TACC3 TACC3 protein, Bos taurus

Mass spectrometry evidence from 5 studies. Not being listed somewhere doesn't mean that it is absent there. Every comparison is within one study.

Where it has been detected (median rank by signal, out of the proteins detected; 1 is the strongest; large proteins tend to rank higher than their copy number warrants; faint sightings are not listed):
• 4-6 cell embryo — no. 79 of 1600 (1 study)
• 8-12 cell embryo — no. 78 of 1600 (1 study)
• embryo — no. 140 of 1700 (1 study)
• oocytes — no. 150 of 700 (2 studies, 140 to 160)
• MDBK cells (Bos taurus with Caprine alphaherpesvirus 1) — no. 1200 of 3100 (1 study)
• MDBK cells — no. 1200 of 3100 (1 study)
• blastocyst — no. 1200 of 2000 (1 study)

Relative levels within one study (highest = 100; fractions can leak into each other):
• 4-6 cell embryo 100, 8-12 cell embryo 100, blastocyst 10

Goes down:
• blastocyst vs 8-12 cell stage, in pools of 4 in vivo-developed embryos from Holstein donor cows: 13× (n=4)